## PA14_04220 – Putative binding protein component of ABC transporter, Pseudomonas aeruginosa

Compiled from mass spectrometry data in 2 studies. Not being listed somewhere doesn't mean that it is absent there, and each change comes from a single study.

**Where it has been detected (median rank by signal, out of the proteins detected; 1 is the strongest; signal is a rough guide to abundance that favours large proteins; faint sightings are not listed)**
  pellicle biofilm; rank 950 of 1800 (1 study)
  cultured cells; rank 1900 of 3300 (2 studies, 1200 to 2600)

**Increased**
  transition to carbon starvation (immediately after switch) vs 48 h nitrogen starvation [Pseudomonas aeruginosa UCBPP-PA14 cells in MOPS minimal medium]: 2.3× (n=4)
  24 h carbon starvation (after nitrogen starvation) vs 48 h nitrogen starvation [Pseudomonas aeruginosa UCBPP-PA14 cells in MOPS minimal medium]: 3× (n=4)